## METTL7A (Methyltransferase like 7A) in Cavia porcellus

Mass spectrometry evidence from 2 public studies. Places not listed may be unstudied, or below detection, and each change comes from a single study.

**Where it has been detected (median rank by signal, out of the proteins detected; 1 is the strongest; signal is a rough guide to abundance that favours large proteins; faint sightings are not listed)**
  sclera | no. 1500 of 6100 (1 study)
  choroid | no. 1800 of 6700 (1 study)
  cochlea | no. 780 of 1300 (1 study)
  retina | no. 3000 of 6600 (1 study)